# C4B63_13g157 Putative elongation factor 2 in Trypanosoma cruzi

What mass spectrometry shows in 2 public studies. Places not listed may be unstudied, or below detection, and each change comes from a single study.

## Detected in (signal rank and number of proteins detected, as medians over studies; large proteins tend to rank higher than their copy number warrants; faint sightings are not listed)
• cultured cells; no. 17 of 3200 (1 study)
• cultured cells (Trypanosoma cruzi with Rattus norvegicus); no. 65 of 3100 (1 study)

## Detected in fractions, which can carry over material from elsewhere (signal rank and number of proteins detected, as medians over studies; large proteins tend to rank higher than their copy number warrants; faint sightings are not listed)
• cultured cells, soluble fraction; no. 8 of 2000 (1 study)

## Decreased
• Trypanosoma cruzi Sylvio X10 metacyclic trypomastigotes purified from culture vs Trypanosoma cruzi Sylvio X10 epimastigotes from axenic culture | metacyclic trypomastigotes vs epimastigotes | 1.6× (n=4)
• Trypanosoma cruzi Sylvio X10 amastigotes purified from infected H9-C2 cardiomyocyte cultures vs Trypanosoma cruzi Sylvio X10 epimastigotes from axenic culture | amastigotes vs epimastigotes | 1.9× (n=4)